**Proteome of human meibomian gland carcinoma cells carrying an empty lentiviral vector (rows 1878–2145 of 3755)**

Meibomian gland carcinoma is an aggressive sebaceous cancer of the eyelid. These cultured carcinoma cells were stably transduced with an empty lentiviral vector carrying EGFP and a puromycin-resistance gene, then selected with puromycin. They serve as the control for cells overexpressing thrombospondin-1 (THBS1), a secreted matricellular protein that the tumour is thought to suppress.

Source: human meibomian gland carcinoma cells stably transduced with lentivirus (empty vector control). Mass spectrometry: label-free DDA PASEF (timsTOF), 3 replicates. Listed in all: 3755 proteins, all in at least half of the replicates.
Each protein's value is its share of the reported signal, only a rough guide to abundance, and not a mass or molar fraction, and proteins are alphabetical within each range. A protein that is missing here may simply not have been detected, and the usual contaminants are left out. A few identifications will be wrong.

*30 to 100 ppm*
  AP2-associated protein kinase 1 (AAK1) [Q2M2I8]
  Short/branched chain specific acyl-CoA dehydrogenase, mitochondrial (ACADSB) [P45954]
  Acyl-coenzyme A thioesterase 13 (ACOT13) [Q9NPJ3]
  Long-chain-fatty-acid--CoA ligase 4 (ACSL4) [O60488]
  Arf-GAP domain and FG repeat-containing protein 1 (AGFG1) [P52594]
  Acylglycerol kinase, mitochondrial (AGK) [Q53H12]
  Glycogen debranching enzyme (AGL) [P35573]
  Protein argonaute-2 (AGO2) [Q9UKV8]
  Adenylate kinase 2, mitochondrial (AK2) [P54819]
  Dolichyl-phosphate beta-glucosyltransferase (ALG5) [Q9Y673]
  AP-1 complex subunit sigma-1A (AP1S1) [P61966]
  DNA dC->dU-editing enzyme APOBEC-3C (APOBEC3C) [Q9NRW3]
  Amyloid-beta precursor protein (APP) [P05067]
  Rho GTPase-activating protein 18 (ARHGAP18) [Q8N392]
  Rho guanine nucleotide exchange factor 12 (ARHGEF12) [Q9NZN5]
  cAMP-regulated phosphoprotein 19 (ARPP19) [P56211]
  Arylsulfatase B (ARSB) [P15848]
  Probable bifunctional dTTP/UTP pyrophosphatase/methyltransferase protein (ASMTL) [O95671]
  Calcium-transporting ATPase type 2C member 1 (ATP2C1) [P98194]
  ATPase inhibitor, mitochondrial (ATP5IF1) [Q9UII2]
  V-type proton ATPase 116 kDa subunit a 1 (ATP6V0A1) [Q93050]
  V-type proton ATPase subunit C 1 (ATP6V1C1) [P21283]
  V-type proton ATPase subunit F (ATP6V1F) [Q16864]
  Large proline-rich protein BAG6 (BAG6) [P46379]
  Breast cancer anti-estrogen resistance protein 3 (BCAR3) [O75815]
  Branched-chain-amino-acid aminotransferase, mitochondrial (BCAT2) [O15382]
  Myc box-dependent-interacting protein 1 (BIN1) [O00499]
  ADP-ribosyl cyclase/cyclic ADP-ribose hydrolase 2 (BST1) [Q10588]
  Caspase-3 (CASP3) [P42574]
  Core-binding factor subunit beta (CBFB) [Q13951]
  Chromobox protein homolog 5 (CBX5) [P45973]
  Cell division cycle and apoptosis regulator protein 1 (CCAR1) [Q8IX12]
  CD2-associated protein (CD2AP) [Q9Y5K6]
  Serine/threonine-protein kinase MRCK alpha (CDC42BPA) [Q5VT25]
  Calcium homeostasis endoplasmic reticulum protein (CHERP) [Q8IWX8]
  Charged multivesicular body protein 2a (CHMP2A) [O43633]
  Charged multivesicular body protein 3 (CHMP3) [Q9Y3E7]
  Charged multivesicular body protein 4b (CHMP4B) [Q9H444]
  Cold-inducible RNA-binding protein (CIRBP) [Q14011]
  CDGSH iron-sulfur domain-containing protein 2 (CISD2) [Q8N5K1]
  CLIP-associating protein 1 (CLASP1) [Q7Z460]
  Chloride intracellular channel protein 3 (CLIC3) [O95833]
  ATP-dependent Clp protease proteolytic subunit, mitochondrial (CLPP) [Q16740]
  CCHC-type zinc finger nucleic acid binding protein (CNBP) [P62633]
  Collagen alpha-1(II) chain (COL2A1) [P02458]
  Cytochrome c oxidase subunit 7C, mitochondrial (COX7C) [P15954]
  Carboxypeptidase D (CPD) [O75976]
  CTTNBP2 N-terminal-like protein (CTTNBP2NL) [Q9P2B4]
  NADH-cytochrome b5 reductase 2 (CYB5R2) [Q6BCY4]
  Cytochrome P450 20A1 (CYP20A1) [Q6UW02]
  Lanosterol 14-alpha demethylase (CYP51A1) [Q16850]
  DCN1-like protein 1 (DCUN1D1) [Q96GG9]
  DNA damage-binding protein 2 (DDB2) [Q92466]
  Deoxyribose-phosphate aldolase (DERA) [Q9Y315]
  DnaJ homolog subfamily C member 11 (DNAJC11) [Q9NVH1]
  Dipeptidyl peptidase 2 (DPP7) [Q9UHL4]
  Developmentally-regulated GTP-binding protein 2 (DRG2) [P55039]
  Dual specificity protein phosphatase 3 (DUSP3) [P51452]
  EF-hand domain-containing protein D2 (EFHD2) [Q96C19]
  EH domain-binding protein 1 (EHBP1) [Q8NDI1]
  EH domain-containing protein 4 (EHD4) [Q9H223]
  Translation initiation factor eIF2B subunit alpha (EIF2B1) [Q14232]
  Translation initiation factor eIF2B subunit epsilon (EIF2B5) [Q13144]
  ER membrane protein complex subunit 8 (EMC8) [O43402]
  Echinoderm microtubule-associated protein-like 2 (EML2) [O95834]
  Exocyst complex component 1 (EXOC1) [Q9NV70]
  Exocyst complex component 2 (EXOC2) [Q96KP1]
  FAS-associated factor 1 (FAF1) [Q9UNN5]
  Protein FAM162A (FAM162A) [Q96A26]
  FERM, ARHGEF and pleckstrin domain-containing protein 1 (FARP1) [Q9Y4F1]
  NADPH:adrenodoxin oxidoreductase, mitochondrial (FDXR) [P22570]
  Ferrochelatase, mitochondrial (FECH) [P22830]
  FH1/FH2 domain-containing protein 1 (FHOD1) [Q9Y613]
  Fibronectin type-III domain-containing protein 3A (FNDC3A) [Q9Y2H6]
  Focadhesin (FOCAD) [Q5VW36]
  FERM domain-containing protein 8 (FRMD8) [Q9BZ67]
  Follistatin-related protein 1 (FSTL1) [Q12841]
  Ferritin heavy chain (FTH1) [P02794]
  Alpha-ketoglutarate-dependent dioxygenase FTO (FTO) [Q9C0B1]
  Cyclin-G-associated kinase (GAK) [O14976]
  Glucose-induced degradation protein 8 homolog (GID8) [Q9NWU2]
  Beta-galactosidase (GLB1) [P16278]
  Golgi-associated plant pathogenesis-related protein 1 (GLIPR2) [Q9H4G4]
  Guanine nucleotide-binding protein-like 3 (GNL3) [Q9BVP2]
  Golgi reassembly-stacking protein 2 (GORASP2) [Q9H8Y8]
  Glutathione peroxidase 7 (GPX7) [Q96SL4]
  Growth factor receptor-bound protein 2 (GRB2) [P62993]
  Glutathione S-transferase Mu 4 (GSTM4) [Q03013]
  Glycogen [starch] synthase, muscle (GYS1) [P13807]
  Histone H2A type 2-C (H2AC20) [Q16777]
  Hepatocyte growth factor activator serine protease (HGFAC) [Q04756]
  HLA class I histocompatibility antigen, C alpha chain (HLA-C) [P10321]
  Non-histone chromosomal protein HMG-17 (HMGN2) [P05204]
  Homer protein homolog 3 (HOMER3) [Q9NSC5]
  Hippocalcin-like protein 1 (HPCAL1) [P37235]
  Heat shock 70 kDa protein 12A (HSPA12A) [O43301]
  Heat shock 70 kDa protein 14 (HSPA14) [Q0VDF9]
  Isopentenyl-diphosphate Delta-isomerase 1 (IDI1) [Q13907]
  Intraflagellar transport protein 25 homolog (IFT25) [Q9Y547]
  Insulin-like growth factor-binding protein 2 (IGFBP2) [P18065]
  Insulin-like growth factor-binding protein 4 (IGFBP4) [P22692]
  Insulin-like growth factor-binding protein 7 (IGFBP7) [Q16270]
  Importin-11 (IPO11) [Q9UI26]
  Isovaleryl-CoA dehydrogenase, mitochondrial (IVD) [P26440]
  Importin subunit alpha-1 (KPNA2) [P52292]
  GTPase KRas (KRAS) [P01116]
  Keratin, type I cytoskeletal 18 (KRT18) [P05783]
  Lysosome-associated membrane glycoprotein 2 (LAMP2) [P13473]
  LEM domain-containing protein 2 (LEMD2) [Q8NC56]
  Lysosomal acid lipase/cholesteryl ester hydrolase (LIPA) [P38571]
  Leupaxin (LPXN) [O60711]
  U6 snRNA-associated Sm-like protein LSm4 (LSM4) [Q9Y4Z0]
  E3 ubiquitin-protein ligase listerin (LTN1) [O94822]
  Acyl-protein thioesterase 2 (LYPLA2) [O95372]
  Dual specificity mitogen-activated protein kinase kinase 3 (MAP2K3) [P46734]
  Membrane-bound acylglycerophosphatidylinositol O-acyltransferase MBOAT7 (MBOAT7) [Q96N66]
  Mapk-regulated corepressor-interacting protein 1 (MCRIP1) [C9JLW8]
  NADP-dependent malic enzyme (ME1) [P48163]
  Mitofusin-2 (MFN2) [O95140]
  Monoglyceride lipase (MGLL) [Q99685]
  Proliferation marker protein Ki-67 (MKI67) [P46013]
  Myelin protein zero-like protein 1 (MPZL1) [O95297]
  Double-strand break repair protein MRE11 (MRE11) [P49959]
  Large ribosomal subunit protein mL50 (MRPL50) [Q8N5N7]
  Small ribosomal subunit protein mS25 (MRPS25) [P82663]
  Small ribosomal subunit protein uS7m (MRPS7) [Q9Y2R9]
  Hepatocyte growth factor-like protein (MST1) [P26927]
  Unconventional myosin-XVIIIa (MYO18A) [Q92614]
  Putative nascent polypeptide-associated complex subunit alpha-like protein (NACA4P) [Q9BZK3]
  Alpha-N-acetylgalactosaminidase (NAGA) [P17050]
  Condensin complex subunit 1 (NCAPD2) [Q15021]
  Nuclear cap-binding protein subunit 1 (NCBP1) [Q09161]
  NADH dehydrogenase [ubiquinone] 1 alpha subcomplex subunit 2 (NDUFA2) [O43678]
  NADH dehydrogenase [ubiquinone] 1 alpha subcomplex subunit 7 (NDUFA7) [O95182]
  NADH dehydrogenase [ubiquinone] 1 beta subcomplex subunit 4 (NDUFB4) [O95168]
  NADH dehydrogenase [ubiquinone] 1 beta subcomplex subunit 8, mitochondrial (NDUFB8) [O95169]
  NADH dehydrogenase [ubiquinone] 1 subunit C2 (NDUFC2) [O95298]
  NADH dehydrogenase [ubiquinone] iron-sulfur protein 4, mitochondrial (NDUFS4) [O43181]
  NADH dehydrogenase [ubiquinone] iron-sulfur protein 5 (NDUFS5) [O43920]
  NADH dehydrogenase [ubiquinone] iron-sulfur protein 7, mitochondrial (NDUFS7) [O75251]
  NADH dehydrogenase [ubiquinone] flavoprotein 2, mitochondrial (NDUFV2) [P19404]
  Nuclear factor NF-kappa-B p105 subunit (NFKB1) [P19838]
  Cysteine desulfurase (NFS1) [Q9Y697]
  Protein NipSnap homolog 3A (NIPSNAP3A) [Q9UFN0]
  Cytosolic purine 5'-nucleotidase (NT5C2) [P49902]
  Protein numb homolog (NUMB) [P49757]
  Nuclear pore complex protein Nup153 (NUP153) [P49790]
  Nucleoporin p54 (NUP54) [Q7Z3B4]
  2'-5'-oligoadenylate synthase 1 (OAS1) [P00973]
  Overexpressed in colon carcinoma 1 protein (OCC1) [Q8TAD7]
  Protein O-GlcNAcase (OGA) [O60502]
  Dynamin-like GTPase OPA1, mitochondrial (OPA1) [O60313]
  Lymphokine-activated killer T-cell-originated protein kinase (PBK) [Q96KB5]
  Ethanolamine-phosphate cytidylyltransferase (PCYT2) [Q99447]
  2',5'-phosphodiesterase 12 (PDE12) [Q6L8Q7]
  Proline-, glutamic acid- and leucine-rich protein 1 (PELP1) [Q8IZL8]
  Prefoldin subunit 4 (PFDN4) [Q9NQP4]
  Phosphatidylinositol 5-phosphate 4-kinase type-2 gamma (PIP4K2C) [Q8TBX8]
  1-phosphatidylinositol 4,5-bisphosphate phosphodiesterase beta-4 (PLCB4) [Q15147]
  Plexin-B2 (PLXNB2) [O15031]
  GDP-fucose protein O-fucosyltransferase 1 (POFUT1) [Q9H488]
  Protein O-glucosyltransferase 3 (POGLUT3) [Q7Z4H8]
  DNA-directed RNA polymerases I and III subunit RPAC1 (POLR1C) [O15160]
  DNA-directed RNA polymerase II subunit RPB2 (POLR2B) [P30876]
  DNA-directed RNA polymerases I, II, and III subunit RPABC3 (POLR2H) [P52434]
  Periostin (POSTN) [Q15063]
  Peptidyl-prolyl cis-trans isomerase F, mitochondrial (PPIF) [P30405]
  Neurabin-2 (PPP1R9B) [Q96SB3]
  Serine/threonine-protein phosphatase 4 regulatory subunit 1 (PPP4R1) [Q8TF05]
  Serine/threonine-protein phosphatase 4 regulatory subunit 2 (PPP4R2) [Q9NY27]
  cGMP-dependent protein kinase 1 (PRKG1) [Q13976]
  U4/U6 small nuclear ribonucleoprotein Prp4 (PRPF4) [O43172]
  Pre-mRNA-processing factor 40 homolog A (PRPF40A) [O75400]
  Ribose-phosphate pyrophosphokinase 2 (PRPS2) [P11908]
  Phosphoribosyl pyrophosphate synthase-associated protein 2 (PRPSAP2) [O60256]
  Paired mesoderm homeobox protein 1 (PRRX1) [P54821]
  Proteasome subunit beta type-6 (PSMB6) [P28072]
  Proteasome subunit beta type-7 (PSMB7) [Q99436]
  Proteasome subunit beta type-8 (PSMB8) [P28062]
  Prostaglandin F2 receptor negative regulator (PTGFRN) [Q9P2B2]
  Tyrosine-protein phosphatase non-receptor type 14 (PTPN14) [Q15678]
  Periodic tryptophan protein 1 homolog (PWP1) [Q13610]
  Dihydropteridine reductase (QDPR) [P09417]
  RNA-binding protein Raly (RALY) [Q9UKM9]
  Ras GTPase-activating protein 3 (RASA3) [Q14644]
  RNA-binding protein 42 (RBM42) [Q9BTD8]
  Mitochondrial Rho GTPase 2 (RHOT2) [Q8IXI1]
  Rho family-interacting cell polarization regulator 1 (RIPOR1) [Q6ZS17]
  E3 ubiquitin-protein ligase RNF114 (RNF114) [Q9Y508]
  Large ribosomal subunit protein uL29 (RPL35) [P42766]
  Large ribosomal subunit protein eL38 (RPL38) [P63173]
  Small ribosomal subunit protein eS7 (RPS7) [P62081]
  Histone deacetylase complex subunit SAP18 (SAP18) [O00422]
  Secernin-2 (SCRN2) [Q96FV2]
  Protein transport protein Sec24B (SEC24B) [O95487]
  Protein sel-1 homolog 1 (SEL1L) [Q9UBV2]
  Selenoprotein M (SELENOM) [Q8WWX9]
  Serine incorporator 1 (SERINC1) [Q9NRX5]
  Pigment epithelium-derived factor (SERPINF1) [P36955]
  Actin-histidine N-methyltransferase (SETD3) [Q86TU7]
  Splicing factor 3A subunit 2 (SF3A2) [Q15428]
  Splicing factor 3B subunit 6 (SF3B6) [Q9Y3B4]
  Small glutamine-rich tetratricopeptide repeat-containing protein alpha (SGTA) [O43765]
  SH3 domain-containing protein 19 (SH3D19) [Q5HYK7]
  SHC-transforming protein 1 (SHC1) [P29353]
  Signal-induced proliferation-associated 1-like protein 1 (SIPA1L1) [O43166]
  Superkiller complex protein 3 (SKIC3) [Q6PGP7]
  Electrogenic aspartate/glutamate antiporter SLC25A12, mitochondrial (SLC25A12) [O75746]
  Electrogenic aspartate/glutamate antiporter SLC25A13, mitochondrial (SLC25A13) [Q9UJS0]
  Pre-mRNA-splicing factor SLU7 (SLU7) [O95391]
  Mothers against decapentaplegic homolog 4 (SMAD4) [Q13485]
  SWI/SNF complex subunit SMARCC1 (SMARCC1) [Q92922]
  Survival of motor neuron-related-splicing factor 30 (SMNDC1) [O75940]
  E3 ubiquitin-protein ligase SMURF2 (SMURF2) [Q9HAU4]
  Sorting nexin-17 (SNX17) [Q15036]
  Sorting nexin-27 (SNX27) [Q96L92]
  SPRY domain-containing protein 7 (SPRYD7) [Q5W111]
  Serine/arginine-rich splicing factor 5 (SRSF5) [Q13243]
  FACT complex subunit SSRP1 (SSRP1) [Q08945]
  Signal transducer and activator of transcription 6 (STAT6) [P42226]
  Stimulator of interferon genes protein (STING1) [Q86WV6]
  Serine/threonine-protein kinase 10 (STK10) [O94804]
  Striatin-3 (STRN3) [Q13033]
  Striatin-4 (STRN4) [Q9NRL3]
  Extracellular sulfatase Sulf-1 (SULF1) [Q8IWU6]
  Antigen peptide transporter 1 (TAP1) [Q03518]
  THUMP domain-containing protein 1 (THUMPD1) [Q9NXG2]
  tRNA (guanine(6)-N(2))-methyltransferase THUMP3 (THUMPD3) [Q9BV44]
  Mitochondrial import inner membrane translocase subunit TIM44 (TIMM44) [O43615]
  Mitochondrial import inner membrane translocase subunit Tim9 (TIMM9) [Q9Y5J7]
  Transmembrane emp24 domain-containing protein 5 (TMED5) [Q9Y3A6]
  Voltage-gated monoatomic cation channel TMEM109 (TMEM109) [Q9BVC6]
  Transmembrane protein 87B (TMEM87B) [Q96K49]
  Translocating chain-associated membrane protein 2 (TRAM2) [Q15035]
  E3 ubiquitin-protein ligase TRIM21 (TRIM21) [P19474]
  Cdc42-interacting protein 4 (TRIP10) [Q15642]
  Activating signal cointegrator 1 (TRIP4) [Q15650]
  Pre-rRNA-processing protein TSR1 homolog (TSR1) [Q2NL82]
  Tubulin--tyrosine ligase-like protein 12 (TTLL12) [Q14166]
  Gamma-tubulin complex component 2 (TUBGCP2) [Q9BSJ2]
  Ubiquitin-like modifier-activating enzyme 7 (UBA7) [P41226]
  Ubiquitin-conjugating enzyme E2 A (UBE2A) [P49459]
  NEDD8-conjugating enzyme Ubc12 (UBE2M) [P61081]
  Ubiquitin-protein ligase E3A (UBE3A) [Q05086]
  Ubiquitin domain-containing protein UBFD1 (UBFD1) [O14562]
  Ubiquilin-2 (UBQLN2) [Q9UHD9]
  UBX domain-containing protein 1 (UBXN1) [Q04323]
  UBX domain-containing protein 6 (UBXN6) [Q9BZV1]
  Uridine 5'-monophosphate synthase (UMPS) [P11172]
  Ubiquitin carboxyl-terminal hydrolase 24 (USP24) [Q9UPU5]
  Ubiquitin carboxyl-terminal hydrolase 47 (USP47) [Q96K76]
  Prefoldin subunit 3 (VBP1) [P61758]
  Vitamin K epoxide reductase complex subunit 1 (VKORC1) [Q9BQB6]
  Intermembrane lipid transfer protein VPS13C (VPS13C) [Q709C8]
  Vacuolar protein sorting-associated protein 26C (VPS26C) [O14972]
  Vacuolar protein sorting-associated protein 33A (VPS33A) [Q96AX1]
  Vacuolar protein sorting-associated protein 45 (VPS45) [Q9NRW7]
  WD repeat-containing protein 5 (WDR5) [P61964]
  tRNA (34-2'-O)-methyltransferase regulator WDR6 (WDR6) [Q9NNW5]
  WD repeat-containing protein 82 (WDR82) [Q6UXN9]
  Protein YIF1B (YIF1B) [Q5BJH7]
  Protein YIPF5 (YIPF5) [Q969M3]
  YTH domain-containing family protein 2 (YTHDF2) [Q9Y5A9]
  Zinc finger CCCH domain-containing protein 15 (ZC3H15) [Q8WU90]
  Zinc finger CCCH domain-containing protein 7A (ZC3H7A) [Q8IWR0]
  Zinc finger RNA-binding protein (ZFR) [Q96KR1]
  Protein ZNRD2 (ZNRD2) [O60232]
  Zinc finger protein ZPR1 (ZPR1) [O75312]